**Protein content of differentiated human HepaRG liver cells after 1 h in DMSO solvent [1-406 of 2441]**

HepaRG is a human liver cancer-derived line that differentiates into hepatocyte-like cells expressing drug-metabolizing enzymes. These differentiated cells were placed in fresh medium containing 1% DMSO solvent for 1 hour. They served as the earliest control in a time course of exposure to the complex I-inhibiting pesticide tebufenpyrad.

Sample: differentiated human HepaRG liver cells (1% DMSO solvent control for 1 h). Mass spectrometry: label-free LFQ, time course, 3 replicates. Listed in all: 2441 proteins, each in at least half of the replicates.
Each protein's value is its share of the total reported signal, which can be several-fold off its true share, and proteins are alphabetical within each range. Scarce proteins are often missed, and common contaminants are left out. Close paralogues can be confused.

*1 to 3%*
ACTG1 [P63261]; AKR1C1 [Q04828]; AKR1C2 [P52895]; ATP5F1B [P06576]; CES1 [P23141]; EEF1A1/EEF1A1P5 [P68104]; ENO1 [P06733]; GAPDH [P04406]; GSTA1 [P08263]; PPIA [P62937].

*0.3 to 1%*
ACTC1/ACTA1/ACTA2/… [P68032]; ADH1B [P00325]; AKR1B10 [O60218]; AKR1C3 [P42330]; AKR1D1 [P51857]; ALDH1A1 [P00352]; ALDH2 [P05091]; ANXA2/ANXA2P2 [P07355]; ASS1 [P00966]; ATP5F1A [P25705].
EPHX1 [P07099]; GATM [P50440]; HSP90AB1 [P08238]; HSP90B1 [P14625]; HSPA5 [P11021]; HSPA8 [P11142]; HSPD1 [P10809]; HSPE1 [P61604]; LDHA [P00338]; MAOA [P21397].
MDH2 [P40926]; MIF [P14174]; PEBP1 [P30086]; PFN1 [P07737]; PGK1 [P00558]; PKM [P14618]; PRDX1 [Q06830]; PRDX6 [P30041]; PTGR1 [Q14914]; SLC25A5 [P05141].
TKT [P29401]; TST [Q16762]; TUBA1B [P68363]; TUBB4B/TUBB4A [P68371]; UGT1A6 [P19224]; YWHAZ [P63104].

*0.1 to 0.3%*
ACAA1 [P09110]; ACAA2 [P42765]; ACADVL [P49748]; ACAT1 [P24752]; ACO2 [Q99798]; ACSL1 [P33121]; ACSM2A [Q08AH3]; AHNAK [Q09666]; AK2 [P54819].
AKR1A1 [P14550]; AKR7A3 [O95154]; ALDH1L1 [O75891]; ALDH3A2 [P51648]; ALDH4A1 [P30038]; ALDH6A1 [Q02252]; ALDH7A1 [P49419]; ALDOA [P04075]; ALDOB [P05062].
ANXA5 [P08758]; ANXA6 [P08133]; APMAP [Q9HDC9]; ATP5F1C [P36542]; ATP5F1D [P30049]; ATP5ME [P56385]; ATP5MF [P56134]; ATP5PB [P24539]; ATP5PD [O75947].
ATP5PF [P18859]; ATP5PO [P48047]; B2M [P61769]; BLVRB [P30043]; CALM3/CALM2/CALM1 [P0DP25]; CALR [P27797]; CANX [P27824]; CFL1 [P23528]; CMBL [Q96DG6].
COPA [P53621]; COX4I1 [P13073]; COX5A [P20674]; COX5B [P10606]; COX6B1 [P14854]; COX6C [P09669]; COX7A2 [P14406]; CS [O75390]; CTSB [P07858].
CTSD [P07339]; CYB5A [P00167]; CYB5R3 [P00387]; CYCS [P99999]; CYP3A4 [P08684]; CYP3A5 [P20815]; DCXR [Q7Z4W1]; DDT/DDTL [P30046]; DECR1 [Q16698].
DPYSL2 [Q16555]; ECH1 [Q13011]; ECHS1 [P30084]; EEF1B2 [P24534]; EEF1G [P26641]; EEF2 [P13639]; EHHADH [Q08426]; EIF4A1 [P60842]; ETFA [P13804].
ETFB [P38117]; FABP1 [P07148]; FASN [P49327]; FDPS [P14324]; FH [P07954]; FKBP5 [Q13451]; G6PD [P11413]; GBE1 [Q04446]; GLO1 [Q04760].
GLRX [P35754]; GLUD1/GLUD2 [P00367]; GOT1 [P17174]; GPD1 [P21695]; GPI [P06744]; GSTK1 [Q9Y2Q3]; GSTO1 [P78417]; HADHA [P40939]; HADHB [P55084].
HINT1 [P49773]; HNRNPK [P61978]; HSD17B4 [P51659]; HSP90AA1 [P07900]; HSPA6 [P17066]; HSPA9 [P38646]; HSPB1 [P04792]; IDH1 [O75874]; IDH2 [P48735].
KRT18 [P05783]; MAOB [P27338]; MAT1A [Q00266]; MDH1 [P40925]; MGST1 [P10620]; MSN [P26038]; MT-CO2 [P00403]; MT1X [P80297]; NAMPT [P43490].
NDUFA4 [O00483]; NIPSNAP1 [Q9BPW8]; NME2/NME2P1 [P22392]; NNMT [P40261]; P4HB [P07237]; PARK7 [Q99497]; PCK2 [Q16822]; PDIA3 [P30101]; PGAM1 [P18669].
PPIB [P23284]; PRDX2 [P32119]; PRDX3 [P30048]; PRDX5 [P30044]; RAB1A [P62820]; RAB6A/RAB6B [P20340]; RBM25 [P49756]; RIDA [P52758]; RPL15 [P61313].
RPL21 [P46778]; RPLP2 [P05387]; RPS12 [P25398]; RPS20 [P60866]; S100A10 [P60903]; S100A11 [P31949]; SCP2 [P22307]; SDHA [P31040]; SET/SETSIP [Q01105].
SFN [P31947]; SH3BGRL3 [Q9H299]; SLC25A3 [Q00325]; SLC25A6 [P12236]; SOD2 [P04179]; SULT2A1 [Q06520]; TAGLN2 [P37802]; TALDO1 [P37837]; TMSB4X [P62328].
TMT1B [Q6UX53]; TPI1 [P60174]; TPM3 [P06753]; TPP1 [O14773]; TUBB [P07437]; TUFM [P49411]; TXN [P10599]; UGDH [O60701]; VDAC1 [P21796].
VDAC2 [P45880]; XRCC5 [P13010]; YWHAB [P31946]; YWHAE [P62258].

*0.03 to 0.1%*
ABAT [P80404]; ABHD14B [Q96IU4]; ABRACL [Q9P1F3]; ACADM [P11310]; ACOT13 [Q9NPJ3]; ACSL5 [Q9ULC5]; ACSM2B [Q68CK6]; ACTN4 [O43707]; ACY1 [Q03154]; ADH5 [P11766]; AGXT [P21549]; AHCY [P23526]; AIFM1 [O95831]; AKR7A2 [O43488]; ALDH3A1 [P30838]; ALDH9A1 [P49189]; ANP32A [P39687]; ANXA1 [P04083]; ANXA4 [P09525]; ANXA7 [P20073]; AOX1 [Q06278]; AP3B1 [O00203]; APRT [P07741]; ARF1 [P84077]; ARHGDIA [P52565].
ASL [P04424]; ATP1A1 [P05023]; ATP5F1E/ATP5F1EP2 [P56381]; ATP5MG [O75964]; ATP5MK [Q96IX5]; BAAT [Q14032]; BCAP31 [P51572]; C1QBP [Q07021]; CAT [P04040]; CAV1 [Q03135]; CAVIN1 [Q6NZI2]; CBR1 [P16152]; CD59 [P13987]; CES2 [O00748]; CMPK1 [P30085]; CNDP2 [Q96KP4]; COX6A1 [P12074]; COX7C [P15954]; CRYZ [Q08257]; CYC1 [P08574]; DBI [P07108]; DLD [P09622]; DLST [P36957]; DSTN [P60981]; EBP [Q15125].
ECHDC3 [Q96DC8]; EEF1D [P29692]; EHD2 [Q9NZN4]; EIF5A/EIF5AL1 [P63241]; EPRS1 [P07814]; ERP29 [P30040]; ESD [P10768]; FAH [P16930]; GAA [P10253]; GAGE13/GAGE2D/GAGE2A/… [Q4V321]; GAMT [Q14353]; GANAB [Q14697]; GATD3 [P0DPI2]; GDI2 [P50395]; GRHPR [Q9UBQ7]; GSR [P00390]; GSTA2 [P09210]; HADH [Q16836]; HAO1 [Q9UJM8]; HGD [Q93099]; HMGCL [P35914]; HMGCS2 [P54868]; HPD [P32754]; HSD17B10 [Q99714]; HSP90AB2P [Q58FF8].
HSPA1A/HSPA1B [P0DMV8]; HYOU1 [Q9Y4L1]; IMMT [Q16891]; IVD [P26440]; LMAN1 [P49257]; LUC7L3 [O95232]; MGST3 [O14880]; MRPL12 [P52815]; MTCH2 [Q9Y6C9]; MYH9 [P35579]; MYL12B/MYL9 [O14950]; MYL6 [P60660]; NCL [P19338]; NEDD4 [P46934]; NNT [Q13423]; NPM1 [P06748]; PCBP1 [Q15365]; PCCA [P05165]; PDHA1 [P08559]; PDHB [P11177]; PDIA4 [P13667]; PDIA6 [Q15084]; PDLIM1 [O00151]; PGD [P52209]; PGM1 [P36871].
PHB1 [P35232]; PHB2 [Q99623]; POR [P16435]; PPA1 [Q15181]; PPA2 [Q9H2U2]; PRKCSH [P14314]; PSAP [P07602]; PSMA4 [P25789]; PSMA5 [P28066]; PSME1 [Q06323]; PSME2 [Q9UL46]; RACK1 [P63244]; RAN [P62826]; RAP1B/RAP1BL [P61224]; RPL10 [P27635]; RPL10A [P62906]; RPL11 [P62913]; RPL12 [P30050]; RPL13 [P26373]; RPL13A [P40429]; RPL14 [P50914]; RPL17 [P18621]; RPL18 [Q07020]; RPL18A [Q02543]; RPL19 [P84098].
RPL22 [P35268]; RPL23 [P62829]; RPL23A [P62750]; RPL24 [P83731]; RPL26 [P61254]; RPL27 [P61353]; RPL27A [P46776]; RPL28 [P46779]; RPL3 [P39023]; RPL30 [P62888]; RPL31 [P62899]; RPL32 [P62910]; RPL34 [P49207]; RPL35 [P42766]; RPL4 [P36578]; RPL5 [P46777]; RPL6 [Q02878]; RPL7 [P18124]; RPL7A [P62424]; RPL8 [P62917]; RPL9 [P32969]; RPLP0/RPLP0P6 [P05388]; RPLP1 [P05386]; RPN1 [P04843]; RPS11 [P62280].
RPS13 [P62277]; RPS15 [P62841]; RPS15A [P62244]; RPS16 [P62249]; RPS17 [P08708]; RPS18 [P62269]; RPS19 [P39019]; RPS21 [P63220]; RPS24 [P62847]; RPS25 [P62851]; RPS26/RPS26P11 [P62854]; RPS3 [P23396]; RPS3A [P61247]; RPS4X [P62701]; RPS5 [P46782]; RPS6 [P62753]; RPS6KA3 [P51812]; RPS7 [P62081]; RPS8 [P62241]; RPS9 [P46781]; RPSA [P08865]; SDHB [P21912]; SELENBP1 [Q13228]; SEPTIN2 [Q15019]; SERPINB1 [P30740].
SHMT1 [P34896]; SHMT2 [P34897]; SLC25A1 [P53007]; SLC25A11 [Q02978]; SLC25A4 [P12235]; SORD [Q00796]; SPR [P35270]; SQOR [Q9Y6N5]; SUCLG1 [P53597]; SUCLG2 [Q96I99]; SULT1A1/SULT1A2 [P50225]; TBCA [O75347]; TGM2 [P21980]; THNSL1 [Q8IYQ7]; TIMM8A [O60220]; TMED10 [P49755]; TMT1A [Q9H8H3]; TPT1 [P13693]; TUBA1C [Q9BQE3]; TUBA4A [P68366]; TUBB2A [Q13885]; TUBB8 [Q3ZCM7]; TXNDC17 [Q9BRA2]; TXNRD1 [Q16881]; UBA1 [P22314].
UGP2 [Q16851]; UGT1A1 [P22309]; UGT1A9/UGT1A8 [O60656]; UQCRB [P14927]; UQCRC1 [P31930]; UQCRC2 [P22695]; UQCRFS1/UQCRFS1P1 [P47985]; VCP [P55072]; VDAC3 [Q9Y277]; XRCC6 [P12956]; YWHAG [P61981]; YWHAQ [P27348].

Detoxification enzymes dominate, including GSTA1, the AKR1C family, carboxylesterase 1, ALDH1A1, UGT1A6 and epoxide hydrolase 1. Liver-type metabolic proteins such as argininosuccinate synthase (urea cycle), glycine amidinotransferase and NNMT are also among the most abundant.